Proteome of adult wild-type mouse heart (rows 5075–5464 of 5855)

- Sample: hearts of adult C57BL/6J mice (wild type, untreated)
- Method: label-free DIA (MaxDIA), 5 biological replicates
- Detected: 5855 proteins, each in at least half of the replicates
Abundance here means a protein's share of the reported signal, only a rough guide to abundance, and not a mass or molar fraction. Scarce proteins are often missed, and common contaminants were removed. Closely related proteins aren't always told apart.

gene_name	name	share (ppm)	seen_in
Ccdc134	Coiled-coil domain-containing protein 134	1.4	5/5
Sec14l2	SEC14-like protein 2	1.4	5/5
Sv2a	Synaptic vesicle glycoprotein 2A	1.4	4/5
Aamp	Angio-associated migratory cell protein	1.4	5/5
Stk11	Serine/threonine-protein kinase STK11	1.4	5/5
Klhl22	Kelch-like protein 22	1.4	5/5
Glipr2	Golgi-associated plant pathogenesis-related protein 1	1.4	5/5
Ighv4-1	Ig heavy chain V region 441	1.4	5/5
Bicd1	Protein bicaudal D homolog 1	1.4	5/5
Gtpbp6	Putative GTP-binding protein 6	1.4	5/5
Ube2a	Ubiquitin-conjugating enzyme E2 A	1.4	5/5
L1cam	Neural cell adhesion molecule L1	1.4	5/5
Rfc4	Replication factor C subunit 4	1.4	5/5
Ssu72	RNA polymerase II subunit A C-terminal domain phosphatase SSU72	1.4	5/5
Cox19	Cytochrome c oxidase assembly protein COX19	1.4	5/5
Mapda	N6-Methyl-AMP deaminase	1.4	5/5
5730455P16Rik	Protein Njmu-R1	1.4	5/5
Cnnm3	Metal transporter CNNM3	1.4	5/5
Rrp9	U3 small nucleolar RNA-interacting protein 2	1.4	5/5
Tmub1	Transmembrane and ubiquitin-like domain-containing protein 1	1.4	5/5
Tbxas1	Thromboxane-A synthase	1.4	5/5
Snupn	Snurportin-1	1.4	5/5
Malsu1	Mitochondrial assembly of ribosomal large subunit protein 1	1.4	5/5
Dctn5	Dynactin subunit 5	1.4	5/5
Ptpn21	Tyrosine-protein phosphatase non-receptor type 21	1.4	5/5
Dok2	Docking protein 2	1.4	5/5
Rasal2	RAS protein activator like 2	1.4	5/5
Ighv10-3	Immunoglobulin heavy variable V10-3	1.4	5/5
Ccdc50	Coiled-coil domain-containing protein 50	1.4	5/5
Ctdnep1	CTD nuclear envelope phosphatase 1	1.4	5/5
Tnpo2	Transportin-2	1.4	5/5
Dhrs13	Dehydrogenase/reductase SDR family member 13	1.3	5/5
Fhit	Bis(5'-adenosyl)-triphosphatase	1.3	5/5
Elp2	Elongator complex protein 2	1.3	5/5
Inpp5k	Inositol polyphosphate 5-phosphatase K	1.3	5/5
Ptp4a2/Ptp4a1	Protein tyrosine phosphatase type IVA 2	1.3	5/5
Parp12	Protein mono-ADP-ribosyltransferase PARP12	1.3	5/5
Bysl	Bystin	1.3	5/5
Rimoc1	RAB7A-interacting MON1-CCZ1 complex subunit 1	1.3	5/5
Adss2	Adenylosuccinate synthetase isozyme 2	1.3	5/5
Nop10	H/ACA ribonucleoprotein complex subunit 3	1.3	5/5
Pik3c3	Phosphatidylinositol 3-kinase catalytic subunit type 3	1.3	5/5
Prcc	Papillary Renal Cell carcinoma (Translocation-associated)	1.3	5/5
Smcr8	Guanine nucleotide exchange protein SMCR8	1.3	5/5
Poldip3	Polymerase delta-interacting protein 3	1.3	5/5
Fcer1g	High affinity immunoglobulin epsilon receptor subunit gamma	1.3	5/5
Gulp1	PTB domain-containing engulfment adapter protein 1	1.3	5/5
Dok7	Protein Dok-7	1.3	5/5
Ppm1e	Protein phosphatase 1E	1.3	5/5
Ackr3	Atypical chemokine receptor 3	1.3	5/5
Acbd6	Acyl-CoA-binding domain-containing protein 6	1.3	5/5
Akr1c13	Aldo-keto reductase family 1 member C13	1.3	5/5
Plekha1	Pleckstrin homology domain-containing family A member 1	1.3	5/5
Tia1	Cytotoxic granule associated RNA binding protein TIA1	1.3	5/5
Wdr7	WD repeat-containing protein 7	1.3	5/5
Pik3ca	Phosphatidylinositol 4,5-bisphosphate 3-kinase catalytic subunit alpha isoform	1.3	5/5
Cd82	CD82 antigen	1.3	5/5
Slc25a36	Solute carrier family 25 member 36	1.3	5/5
Gnb5	Guanine nucleotide-binding protein subunit beta-5	1.3	5/5
Shc1	SHC-transforming protein 1	1.3	5/5
Igkv13-84	Immunoglobulin kappa chain variable 13-84	1.3	5/5
Mtss1	Protein MTSS 1	1.3	5/5
Src	Proto-oncogene tyrosine-protein kinase Src	1.3	5/5
Exosc9	Exosome complex component RRP45	1.3	5/5
Polr2e	DNA-directed RNA polymerases I, II, and III subunit RPABC1	1.3	5/5
Ppp1r14b	Protein phosphatase 1 regulatory subunit 14B	1.3	5/5
Sdf4	45 kDa calcium-binding protein	1.3	5/5
Rbm42	RNA-binding protein 42	1.3	5/5
Ppp4c	Serine/threonine-protein phosphatase 4 catalytic subunit	1.3	5/5
Retsat	All-trans-retinol 13,14-reductase	1.3	5/5
Nemf	Ribosome quality control complex subunit NEMF	1.3	5/5
Nelfa	Negative elongation factor A	1.3	5/5
Tgfbr3	Transforming growth factor beta receptor type 3	1.3	5/5
St3gal5	Lactosylceramide alpha-2,3-sialyltransferase	1.3	5/5
Sos2	Son of sevenless homolog 2	1.3	5/5
Eif2ak2	Interferon-induced, double-stranded RNA-activated protein kinase	1.3	5/5
Alg14	UDP-N-acetylglucosamine transferase subunit ALG14	1.3	5/5
Ppp3r1	Calcineurin subunit B type 1	1.3	5/5
Psmg3	Proteasome assembly chaperone 3	1.3	5/5
Apbb2	Amyloid beta precursor protein binding family B member 2	1.3	5/5
Fbxw5	F-box/WD repeat-containing protein 5	1.3	5/5
Ahctf1	Protein ELYS	1.3	5/5
Ppp3cc	Serine/threonine-protein phosphatase 2B catalytic subunit gamma isoform	1.3	5/5
Safb2	Scaffold attachment factor B2	1.3	5/5
Rpp30	Ribonuclease P protein subunit p30	1.3	5/5
Plpp7	Inactive phospholipid phosphatase 7	1.3	5/5
Rab4b	Ras-related protein Rab-4B	1.3	5/5
Rbfa	Putative ribosome-binding factor A, mitochondrial	1.3	5/5
Epn3	Epsin-3	1.3	5/5
Shroom4	Protein Shroom4	1.3	5/5
Plgrkt	Plasminogen receptor (KT)	1.3	5/5
Cyb5d2	Neuferricin	1.2	5/5
Commd7	COMM domain-containing protein 7	1.2	5/5
Lyve1	Lymphatic vessel endothelial hyaluronic acid receptor 1	1.2	5/5
Vps26c	Vacuolar protein sorting-associated protein 26C	1.2	5/5
Kti12	Protein KTI12 homolog	1.2	5/5
Kptn	KICSTOR complex protein kaptin	1.2	5/5
Sestd1	SEC14 domain and spectrin repeat-containing protein 1	1.2	5/5
Th	Tyrosine 3-monooxygenase	1.2	5/5
Ciao2b	Cytosolic iron-sulfur assembly component 2B	1.2	5/5
Ighv6-6	Immunoglobulin heavy variable 6-6	1.2	5/5
Exosc4	Exosome complex component RRP41	1.2	5/5
Nfyc	Nuclear transcription factor Y subunit gamma	1.2	5/5
Trdmt1	tRNA (cytosine(38)-C(5))-methyltransferase	1.2	5/5
Mmachc	Cyanocobalamin reductase / alkylcobalamin dealkylase	1.2	5/5
Akap5	A-kinase anchor protein 5	1.2	5/5
Gtf2f1	General transcription factor IIF subunit 1	1.2	5/5
Phgdh	D-3-phosphoglycerate dehydrogenase	1.2	5/5
Fas	Tumor necrosis factor receptor superfamily member 6	1.2	5/5
Ark2n	Protein ARK2N	1.2	5/5
Eif2d	Eukaryotic translation initiation factor 2D	1.2	5/5
Timm8b	Mitochondrial import inner membrane translocase subunit Tim8 B	1.2	5/5
Akr1b8	Aldose reductase-related protein 2	1.2	5/5
Pi16	Peptidase inhibitor 16	1.2	5/5
Aldoart1	Fructose-bisphosphate aldolase	1.2	5/5
Synj2	Synaptojanin-2	1.2	5/5
Commd10	COMM domain-containing protein 10	1.2	5/5
Dcp1a	mRNA-decapping enzyme 1A	1.2	5/5
Anapc4	Anaphase-promoting complex subunit 4	1.2	5/5
Kxd1	KxDL motif-containing protein 1	1.2	5/5
Ighv2-5	Immunoglobulin heavy variable 2-5	1.2	5/5
Igkv5-48	Immunoglobulin kappa variable 5-48	1.2	5/5
Sdhaf3	Succinate dehydrogenase assembly factor 3, mitochondrial	1.2	5/5
Ccdc43	Coiled-coil domain-containing protein 43	1.2	5/5
Adcy9	Adenylate cyclase type 9	1.2	5/5
Casp9	Caspase-9	1.2	5/5
Cpe	Carboxypeptidase E	1.2	5/5
Cd2bp2	CD2 antigen cytoplasmic tail-binding protein 2	1.2	5/5
Tubgcp2	Gamma-tubulin complex component 2	1.2	5/5
Stradb	STE20-related kinase adapter protein beta	1.2	5/5
Sfr1	Swi5-dependent recombination DNA repair protein 1 homolog	1.2	5/5
Siae	Sialate O-acetylesterase	1.2	5/5
Ctnnbl1	Beta-catenin-like protein 1	1.2	5/5
Igkv3-5	Ig kappa chain V-III region PC 3741/TEPC 111	1.2	5/5
Srr	Serine racemase	1.2	5/5
Wdr91	WD repeat-containing protein 91	1.2	5/5
Hacl1	2-hydroxyacyl-CoA lyase 1	1.2	5/5
Trim3	Tripartite motif-containing protein 3	1.2	5/5
Igkv8-27	Immunoglobulin kappa chain variable 8-27	1.2	5/5
Ppp1r37	Protein phosphatase 1 regulatory subunit 37	1.2	5/5
Dtnbp1	Dysbindin	1.2	5/5
Gng11/Gngt1	Guanine nucleotide-binding protein G(I)/G(S)/G(O) subunit gamma-11	1.2	4/5
Csnk1g2/Csnk1g3	Casein kinase I isoform gamma-2	1.2	5/5
Plvap	Plasmalemma vesicle-associated protein	1.2	5/5
Pdcl	Phosducin-like protein	1.2	5/5
Rpusd4	Pseudouridylate synthase RPUSD4, mitochondrial	1.2	5/5
Nxn	Nucleoredoxin	1.2	5/5
Selenom	Selenoprotein M	1.2	5/5
Terf2ip	Telomeric repeat-binding factor 2-interacting protein 1	1.2	5/5
Ngp	Neutrophilic granule protein	1.2	5/5
Riok3	Serine/threonine-protein kinase RIO3	1.2	5/5
Hdac10	Polyamine deacetylase HDAC10	1.2	5/5
Rbsn	Rabenosyn-5	1.2	5/5
Dpp8	Dipeptidyl peptidase 8	1.2	5/5
Wdr18	WD repeat-containing protein 18	1.2	5/5
Usp9y	Ubiquitin carboxyl-terminal hydrolase 9Y	1.2	5/5
Abra	Actin-binding Rho-activating protein	1.1	5/5
Cdk2ap1/Cdk2ap2	Cyclin-dependent kinase 2-associated protein 1	1.1	5/5
Ighv1-76	Immunoglobulin heavy variable 1-76	1.1	5/5
Ptpn9	Tyrosine-protein phosphatase non-receptor type 9	1.1	5/5
Hbq1b	Globin d1	1.1	5/5
Irgm2	Immunity-related GTPase family M protein 2	1.1	5/5
Mpdu1	Mannose-P-dolichol utilization defect 1 protein	1.1	5/5
Hopx	Homeodomain-only protein	1.1	5/5
Ring1	E3 ubiquitin-protein ligase RING1	1.1	5/5
Pank2	Pantothenate kinase 2, mitochondrial	1.1	4/5
Mcrip1	Mapk-regulated corepressor-interacting protein 1	1.1	5/5
Iglc1	Ig lambda-1 chain C region	1.1	5/5
Ngrn	Neugrin	1.1	5/5
Smad2	Mothers against decapentaplegic homolog 2	1.1	5/5
Neo1	Neogenin	1.1	5/5
Cradd	Death domain-containing protein CRADD	1.1	5/5
Srpk1	SRSF protein kinase 1	1.1	5/5
Gnb3	Guanine nucleotide-binding protein G(I)/G(S)/G(T) subunit beta-3	1.1	5/5
Fip1l1	Pre-mRNA 3'-end-processing factor FIP1	1.1	5/5
Tmem120a	Transmembrane protein 120A	1.1	5/5
Aida	Axin interactor, dorsalization-associated protein	1.1	5/5
Nrm	Nurim	1.1	5/5
Lrch1	Leucine-rich repeat and calponin homology domain-containing protein 1	1.1	5/5
Gtf3c3	General transcription factor IIIC, polypeptide 3	1.1	5/5
Wrn	Bifunctional 3'-5' exonuclease/ATP-dependent helicase WRN	1.1	5/5
Ranbp9	Ran-binding protein 9	1.1	5/5
App	Amyloid-beta precursor protein	1.1	5/5
Jchain	Immunoglobulin J chain	1.1	5/5
Cyfip2	Cytoplasmic FMR1-interacting protein 2	1.1	5/5
Arl8a	ADP-ribosylation factor-like protein 8A	1.1	4/5
Dop1b	Protein DOP1B	1.1	5/5
Susd2	Sushi domain-containing protein 2	1.1	5/5
Tsen34	tRNA-splicing endonuclease subunit Sen34	1.1	5/5
Znf330	Zinc finger protein 330	1.1	5/5
Lysmd2	LysM and putative peptidoglycan-binding domain-containing protein 2	1.1	5/5
Vps8	Vacuolar protein sorting-associated protein 8 homolog	1.1	5/5
Stbd1	Starch-binding domain-containing protein 1	1.1	5/5
Nucb2	Nucleobindin-2	1.1	5/5
Stx18	Syntaxin-18	1.1	5/5
Tmem245	Transmembrane protein 245	1.1	5/5
Cdc42bpg	Serine/threonine-protein kinase MRCK gamma	1.1	5/5
Nelfcd	Negative elongation factor D	1.1	5/5
Ccnyl1	Cyclin-Y-like protein 1	1.1	5/5
Tjap1	Tight junction-associated protein 1	1.1	5/5
Wdr82	WD repeat-containing protein 82	1.1	5/5
Nmral1	NmrA-like family domain-containing protein 1	1.1	5/5
Srp9	Signal recognition particle 9 kDa protein	1.1	5/5
Arl2bp	ADP-ribosylation factor-like protein 2-binding protein	1.1	5/5
Zftraf1	Zinc finger TRAF-type-containing protein 1	1.1	5/5
Tgfb1	Transforming growth factor beta-1 proprotein	1.1	5/5
Bloc1s2	Biogenesis of lysosome-related organelles complex 1 subunit 2	1.1	5/5
Trappc13	Trafficking protein particle complex subunit 13	1.1	5/5
Serinc3	Serine incorporator 3	1.1	5/5
Igkv19-93	Immunoglobulin kappa chain variable 19-93	1.1	4/5
Dbh	Dopamine beta-hydroxylase	1.1	5/5
Gnb4	Guanine nucleotide-binding protein subunit beta-4	1.1	5/5
Rhoq	Rho-related GTP-binding protein RhoQ	1.1	5/5
Dipk2a	Divergent protein kinase domain 2A	1.1	5/5
Ube2j1	Ubiquitin-conjugating enzyme E2 J1	1.1	5/5
Mlxipl	Carbohydrate-responsive element-binding protein	1.1	5/5
Nudt15	Nucleotide triphosphate diphosphatase NUDT15	1.1	5/5
Gabarap/Gabarapl1	Gamma-aminobutyric acid receptor-associated protein	1.1	5/5
Wdr59	GATOR2 complex protein WDR59	1.1	5/5
G6pc3	Glucose-6-phosphatase 3	1.1	5/5
Dgat1	Diacylglycerol O-acyltransferase 1	1.1	5/5
Pelp1	Proline-, glutamic acid- and leucine-rich protein 1	1.1	5/5
Rab6b	Ras-related protein Rab-6B	1.1	5/5
Ttc39b	Tetratricopeptide repeat protein 39B	1.1	5/5
Rangrf	Ran guanine nucleotide release factor	1.1	5/5
Gamt	Guanidinoacetate N-methyltransferase	1.1	5/5
Pip4p1	Type 1 phosphatidylinositol 4,5-bisphosphate 4-phosphatase	1.1	5/5
Phaf1	Phagosome assembly factor 1	1.1	5/5
Pcid2	PCI domain-containing protein 2	1.1	5/5
Pdss2	All trans-polyprenyl-diphosphate synthase PDSS2	1.1	5/5
Ncbp2	Nuclear cap-binding protein subunit 2	1	5/5
Syp	Synaptophysin	1	5/5
Ankle2	Ankyrin repeat and LEM domain-containing protein 2	1	5/5
Gpkow	G-patch domain and KOW motifs-containing protein	1	5/5
Crmp1	Dihydropyrimidinase-related protein 1	1	5/5
Plekha5	Pleckstrin homology domain containing, family A member 5	1	5/5
Rarres2	Retinoic acid receptor responder protein 2	1	5/5
Arr3	Arrestin-C	1	4/5
Map4k2	Mitogen-activated protein kinase kinase kinase kinase 2	1	5/5
Crppa	D-ribitol-5-phosphate cytidylyltransferase	1	5/5
Ube2g2	Ubiquitin-conjugating enzyme E2 G2	1	5/5
Micu3	Calcium uptake protein 3, mitochondrial	1	5/5
Reep3	Receptor expression-enhancing protein 3	1	5/5
Borcs7	BLOC-1-related complex subunit 7	1	5/5
Pdzd2	PDZ domain-containing protein 2	1	5/5
Cggbp1	CGG triplet repeat-binding protein 1	1	5/5
Usp16	Ubiquitin carboxyl-terminal hydrolase 16	1	5/5
Psph	Phosphoserine phosphatase	1	5/5
Daglb	Diacylglycerol lipase-beta	1	5/5
Snx14	Sorting nexin-14	1	5/5
Ca8	Carbonic anhydrase-related protein	1	5/5
Pusl1	tRNA pseudouridine synthase-like 1	1	5/5
Nudcd1	NudC domain-containing protein 1	1	5/5
Ctif	CBP80/20-dependent translation initiation factor	1	5/5
Pex13	Peroxisomal membrane protein PEX13	1	5/5
Gata4	Transcription factor GATA-4	1	5/5
Camlg	Guided entry of tail-anchored proteins factor CAMLG	1	5/5
Nova2	RNA-binding protein Nova-2	1	5/5
Psme3ip1	PSME3-interacting protein	1	5/5
Atp1b2	Sodium/potassium-transporting ATPase subunit beta-2	1	5/5
Dnajc4	DnaJ homolog subfamily C member 4	1	4/5
Smg8	Nonsense-mediated mRNA decay factor SMG8	0.99	5/5
Pitpnm1	Membrane-associated phosphatidylinositol transfer protein 1	0.99	5/5
Wdr24	GATOR2 complex protein WDR24	0.99	5/5
Me2	NAD-dependent malic enzyme, mitochondrial	0.99	5/5
Rgn	Regucalcin	0.99	5/5
Rnf20	E3 ubiquitin-protein ligase BRE1A	0.99	5/5
Ptar1	Protein prenyltransferase alpha subunit repeat containing 1	0.99	5/5
Ubp1	Upstream-binding protein 1	0.99	5/5
Orc4	Origin recognition complex subunit 4	0.98	5/5
Agpat5	1-acyl-sn-glycerol-3-phosphate acyltransferase epsilon	0.98	5/5
Gipc3	PDZ domain-containing protein GIPC3	0.98	5/5
Procr	Endothelial protein C receptor	0.98	5/5
Tdrp	Testis development-related protein	0.98	5/5
Larp1b	La ribonucleoprotein 1B	0.98	5/5
Pes1	Pescadillo homolog	0.98	5/5
Exosc5	Exosome complex component RRP46	0.97	5/5
Znf598	E3 ubiquitin-protein ligase ZNF598	0.97	5/5
Slc28a2	Sodium/nucleoside cotransporter 2	0.97	5/5
Cd63	CD63 antigen	0.97	5/5
Prmt3	Protein arginine N-methyltransferase 3	0.97	5/5
Gigyf1	GRB10-interacting GYF protein 1	0.97	5/5
Txnl4a	Thioredoxin-like protein 4A	0.97	5/5
C1qc	Complement C1q subcomponent subunit C	0.96	5/5
Tmem38b	Trimeric intracellular cation channel type B	0.96	5/5
Rcor1	REST corepressor 1	0.96	5/5
Gatad2a	Transcriptional repressor p66 alpha	0.96	5/5
Kdelr1/Kdelr2/Kdelr3	ER lumen protein-retaining receptor 1	0.95	5/5
Gpx8	Probable glutathione peroxidase 8	0.95	5/5
Thoc6	THO complex subunit 6 homolog	0.95	5/5
Prmt7	Protein arginine N-methyltransferase 7	0.95	5/5
Afap1	Actin filament-associated protein 1	0.94	5/5
Myl6b	Myosin light chain 6B	0.94	5/5
Eps8	Epidermal growth factor receptor kinase substrate 8	0.94	5/5
Vkorc1l1	Vitamin K epoxide reductase complex subunit 1-like protein 1	0.94	5/5
Grcc10	Protein C10	0.94	5/5
Rcan1	Calcipressin-1	0.94	5/5
IntS13	Integrator complex subunit 13	0.94	5/5
Eny2	Transcription and mRNA export factor ENY2	0.94	5/5
Ppfibp2	Liprin-beta-2	0.94	5/5
P3h1	Prolyl 3-hydroxylase 1	0.94	5/5
Nsun6	tRNA (cytosine(72)-C(5))-methyltransferase NSUN6	0.93	5/5
Hfe	Hereditary hemochromatosis protein homolog	0.93	5/5
Wtap	Pre-mRNA-splicing regulator WTAP	0.93	5/5
Vrk1	Serine/threonine-protein kinase VRK1	0.93	5/5
Ces2e/Ces2a	Pyrethroid hydrolase Ces2e	0.93	5/5
Pde4b	Phosphodiesterase	0.92	5/5
Ighv14-2	Immunoglobulin heavy variable 14-2	0.92	5/5
Mfsd3	Major facilitator superfamily domain-containing protein 3	0.92	5/5
Commd6	COMM domain-containing protein 6	0.92	5/5
Eogt	EGF domain-specific O-linked N-acetylglucosamine transferase	0.92	5/5
Ifitm2	Interferon-induced transmembrane protein 2	0.92	5/5
Hddc2	5'-deoxynucleotidase HDDC2	0.92	5/5
Raf1	RAF proto-oncogene serine/threonine-protein kinase	0.92	5/5
Saa2	Serum amyloid A-2 protein	0.92	5/5
Snap91	Clathrin coat assembly protein AP180	0.92	5/5
Folr2	Folate receptor beta	0.92	5/5
Scarb1	Scavenger receptor class B member 1	0.91	5/5
Ighv1-5	Immunoglobulin heavy variable V1-5	0.91	4/5
Ranbp10	Ran-binding protein 10	0.91	5/5
Magi1	Membrane-associated guanylate kinase, WW and PDZ domain-containing protein 1	0.91	5/5
Clec2d	C-type lectin domain family 2 member D	0.91	5/5
Stag2	Cohesin subunit SA-2	0.91	5/5
Casp7	Caspase-7	0.91	5/5
Aftph	Aftiphilin	0.91	5/5
Ankrd44	Serine/threonine-protein phosphatase 6 regulatory ankyrin repeat subunit B	0.91	5/5
Nabp2	SOSS complex subunit B1	0.91	5/5
Ldlrap1	Low density lipoprotein receptor adapter protein 1	0.91	5/5
Calcrl	Calcitonin gene-related peptide type 1 receptor	0.9	5/5
Prcp	Lysosomal Pro-X carboxypeptidase	0.9	5/5
Tdrkh	Tudor and KH domain-containing protein	0.9	5/5
Smdt1	Essential MCU regulator, mitochondrial	0.9	5/5
Tmem47	Transmembrane protein 47	0.9	4/5
Mroh1	Maestro heat-like repeat-containing protein family member 1	0.9	5/5
Tsc22d2	TSC22 domain family protein 2	0.9	5/5
Rbp7	Retinoid-binding protein 7	0.89	5/5
Ncor1	Nuclear receptor corepressor 1	0.89	5/5
Selp	P-selectin	0.89	5/5
Wdr73	Integrator complex assembly factor WDR73	0.89	5/5
Dus3l	tRNA-dihydrouridine(47) synthase [NAD(P)(+)]-like	0.89	5/5
Alkbh5	RNA demethylase ALKBH5	0.88	5/5
Igkv3-10	Ig kappa chain V-III region PC 4050	0.88	5/5
Kif3a	Kinesin-like protein KIF3A	0.88	5/5
Ifih1	Interferon-induced helicase C domain-containing protein 1	0.88	5/5
Tbc1d10a	TBC1 domain family member 10A	0.88	5/5
Sft2d2	Vesicle transport protein SFT2B	0.88	5/5
Fam91a1	Protein FAM91A1	0.88	5/5
Slc37a4	Solute carrier family 37 (glucose-6-phosphate transporter), member 4	0.88	5/5
Exoc6b	Exocyst complex component 6B	0.88	5/5
Yipf4	Protein YIPF4	0.88	5/5
Slc1a5	Neutral amino acid transporter B(0)	0.88	5/5
Clec14a	C-type lectin domain family 14 member A	0.88	5/5
Mta1	Metastasis-associated protein MTA1	0.88	5/5
Mtmr3	Phosphatidylinositol-3,5-bisphosphate 3-phosphatase MTMR3	0.87	5/5
Kcnj8	ATP-sensitive inward rectifier potassium channel 8	0.87	5/5
Cdkn2aip	CDKN2A-interacting protein	0.87	5/5
Coq2	4-hydroxybenzoate polyprenyltransferase, mitochondrial	0.86	5/5
Trim12c	Tripartite motif-containing protein 5	0.86	5/5
Prpf39	Pre-mRNA-processing factor 39	0.86	5/5
Spns1	Protein spinster homolog 1	0.86	5/5
Snrk	SNF-related serine/threonine-protein kinase	0.85	5/5
Habp4	Intracellular hyaluronan-binding protein 4	0.85	5/5
Stn1	CST complex subunit STN1	0.85	5/5
Fam107b	Protein FAM107B	0.85	5/5
Golph3l	Golgi phosphoprotein 3-like	0.84	5/5
Cfap20	Cilia- and flagella-associated protein 20	0.84	5/5
Fen1	Flap endonuclease 1	0.84	5/5
Phf11	PHD finger protein 11	0.84	5/5
Psen1/Psen2	Presenilin-1	0.84	5/5
Clptm1l	Lipid scramblase CLPTM1L	0.83	5/5
Stard5	StAR-related lipid transfer protein 5	0.83	4/5
Gpn1	GPN-loop GTPase 1	0.83	5/5
Mrs2	Magnesium transporter MRS2 homolog, mitochondrial	0.83	5/5
Tfip11	Tuftelin-interacting protein 11	0.83	5/5
Nbea	Neurobeachin	0.83	5/5
F3	Tissue factor	0.83	5/5
Ankrd40	Ankyrin repeat domain-containing protein 40	0.83	5/5
C9orf72	Guanine nucleotide exchange factor C9orf72 homolog	0.82	5/5
Slc25a26	Mitochondrial S-adenosylmethionine carrier protein	0.82	5/5
Fez2	Fasciculation and elongation protein zeta-2	0.82	5/5
Tmem259	Membralin	0.82	5/5
Pdxp	Chronophin	0.82	5/5
Chlsn	Cholesin	0.82	5/5
Snx7	Sorting nexin-7	0.82	5/5
Ttl	Tubulin--tyrosine ligase	0.82	5/5
Zc3hc1	Zinc finger C3HC-type protein 1	0.81	5/5
Sppl2a	Signal peptide peptidase-like 2A	0.81	4/5
Mrpl52	Large ribosomal subunit protein mL52	0.81	5/5
Znrf2	E3 ubiquitin-protein ligase ZNRF2	0.81	5/5
Asb11	Ankyrin repeat and SOCS box protein 11	0.81	5/5